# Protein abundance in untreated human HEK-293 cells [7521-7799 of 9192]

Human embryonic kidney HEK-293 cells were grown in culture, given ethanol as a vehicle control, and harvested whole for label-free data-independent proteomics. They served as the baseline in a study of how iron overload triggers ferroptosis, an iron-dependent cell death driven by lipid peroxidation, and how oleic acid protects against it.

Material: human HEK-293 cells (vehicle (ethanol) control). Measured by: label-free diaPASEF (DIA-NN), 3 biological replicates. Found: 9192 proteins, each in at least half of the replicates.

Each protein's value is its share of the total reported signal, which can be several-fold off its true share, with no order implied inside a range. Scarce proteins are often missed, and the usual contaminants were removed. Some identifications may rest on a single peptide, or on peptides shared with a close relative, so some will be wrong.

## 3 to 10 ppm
AASDH; ABHD13; ABITRAM; AK5; ALDH1A3; ALDH3B2; AMOTL1; ANGEL1; ANKRD13C; ANKRD33B; ANKRD44; AP4M1.
APOE; ARHGAP11A; ARHGAP22; ARHGAP44; ARHGEF6; ARMCX2; ASB13; ATG14; ATP13A2; ATP1A3; B3GALNT2; BBS4.
BCDIN3D; BHLHA15; BRI3; BTBD10; C19orf12; C2orf72; C4A/C4B; CALB1; CCDC71L; CCDC85B; CCM2; CCND2.
CDK19; CECR2; CENPI; CENPL; CEP112; CHD9; CHKB; CHST3; CHSY3; CLSTN1; CMTR2; CNTLN.
COA5; COBL; CPEB2; CTF1; CTSV; CUEDC1; CYP4X1; DCAF10; DEF8; DENND4B; DEPDC7; DET1.
DIP2C; DIPK2A; DNAJC24; DNASE1; DNTTIP1; DOP1A; DTNB; DTX2; DTX3; DYNLT2B; DZIP3; ELOF1.
ELOVL4; ETV6; FAM135A; FAM13A; FAM3A; FAM83G; FAM83H; FBXO11; FERRY3; FIG4; FLI1; FOXJ2.
FOXM1; GALNS; GAS2L3; GIPC3; GJC1; GNAO1; GNB5; GPBP1L1; GPRC5A; H1-6; HCFC2; HLA-DPA1.
HOMER3; HROB; HSF2; IFT70B; IP6K1; ITPKA; ITPKB; JARID2; KCTD17; KDM4C; KIAA1217; KIF4B.
KLF3; LDAF1; LEPR; LIX1L; LMO4; LRR1; LRRC14; LRRC42; LRRC49; MAGED4; MAN2A2; MAP3K1.
MAPK13; MAST3; MCF2L; MCOLN1; MED26; MEGF9; MLX; MLXIP; MMADHC; MOCOS; MPHOSPH9; MRFAP1L2.
MRS2; MSL2; MTHFR; MTMR10; MTSS2; NCOA4; NDFIP2; NHSL2; OXLD1; PCGF3; PCK1; PCNX3.
PGGHG; PHETA1; PHLDA3; PHYH; PIGX; PIMREG; PJA1; PKD2; PLEKHF1; PLEKHG2; PLEKHM2; PLXND1.
POLK; POLL; PPP1R13B; PPP1R3D; PPP1R3F; PPTC7; PRKACG; PRKAG2; PRKAR1B; PRR14L; PSRC1; PTPRU.
PXYLP1; PYGO2; RAB39B; RARA; RECQL4; RELB; RFWD3; RGL2; RHBDD1; RIPOR3; RMDN2; RNF146.
RNF149; RNF41; RPUSD1; RSAD1; RWDD2B; S100PBP; SARAF; SBF2; SCLT1; SDF2; SECISBP2; SENP7.
SENP8; SHKBP1; SIAH1; SIPA1L3; SLC12A6; SLC16A7; SLC25A33; SLC25A35; SLC25A44; SLC2A3/SLC2A14; SLC35F1; SLC35F6.
SLC36A1; SLC39A6; SLC39A8; SLC4A2; SLC4A4; SLC5A3; SLC7A11; SLITRK5; SMOX; SMPD1; SNX10; SNX11.
SNX25; SOX5; SPHK2; SPIN4; SPIRE1; SS18L1; STAMBPL1; STMN3; SUOX; TCEANC2; TEAD4; TEDC1.
TENT2; TFAP2C; THAP4; TIMP1; TMEM101; TMEM104; TMEM120B; TMEM186; TMEM231; TMEM258; TNFAIP2; TNKS.
TNRC6C; TRDMT1; TREML2; TRIM14; TRIM37; TRO; TSHZ3; TSPAN18; TTC32; TTLL4; TWSG1; UBE2E2.
USP30; VPS13B; VSNL1; WASF3; WDR53; WT1; WWTR1; XPR1; ZBTB11; ZBTB2; ZBTB7B; ZBTB9.
ZMYND11; ZNF260; ZNF280B; ZNF302; ZNF335; ZNF443; ZNF521; ZNF587; ZNF639; ZNF664; ZNF813; ZNF836.
ZNG1F; ZSCAN12; ZSCAN25.